== 5568986 (Alpha-actinin), Aedes aegypti ==

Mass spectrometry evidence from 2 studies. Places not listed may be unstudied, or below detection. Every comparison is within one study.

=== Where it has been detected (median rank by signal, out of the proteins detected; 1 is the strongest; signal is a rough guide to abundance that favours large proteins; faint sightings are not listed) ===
• testis (Aedes aegypti with Wolbachia pipientis)	#420 of 2400 (1 study)
• Aag-2 cells (Aedes aegypti with Chikungunya virus)	#620 of 1300 (1 study)
• Aag-2 cells	#720 of 1400 (1 study)

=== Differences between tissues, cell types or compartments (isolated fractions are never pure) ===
• early embryo vs testis, in Aedes aegypti: 18x lower (n=3)